Title: Amino acids, thiols and polyamines in wild-type mouse brain tissue

Saline-perfused cortex and hippocampus from wild-type mice aged 4.5 or 15 months were profiled with a targeted positive-mode LC-MS/MS panel. The mice were controls for knockouts of ATP13A2, which moves polyamines such as spermidine and spermine out of lysosomes.

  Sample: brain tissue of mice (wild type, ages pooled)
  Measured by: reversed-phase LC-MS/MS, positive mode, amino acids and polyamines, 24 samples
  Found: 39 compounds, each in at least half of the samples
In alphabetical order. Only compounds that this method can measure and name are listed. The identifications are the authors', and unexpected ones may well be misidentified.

  Agmatine
  Alanine
  Arginine
  Aspartic acid
  beta-Alanine
  Citrulline
  Creatinine
  Cystathionine
  Cysteine
  Cysteinylglycine
  GABA
  Glutamic acid
  Glutamine
  Glutathione
  Glutathione disulfide
  Glycine
  Histidine
  Homocysteine
  Isoleucine
  Kynurenine
  Leucine
  Lysine
  Methionine
  Methionine sulfoxide
  N-Acetylputrescine
  N1-Acetylspermidine
  Ornithine
  Phenylalanine
  Proline
  Putrescine
  S-Adenosylhomocysteine
  Sarcosine
  SDMA
  Serine
  Spermidine
  Spermine
  Threonine
  Tryptophan
  Valine

Putrescine, spermidine and spermine, together with N-acetylputrescine, N1-acetylspermidine and the precursor ornithine, are detected, covering the polyamine pathway relevant to ATP13A2. The panel also captures glutathione and its disulfide, and the neurotransmitter amino acids glutamate, GABA and glycine.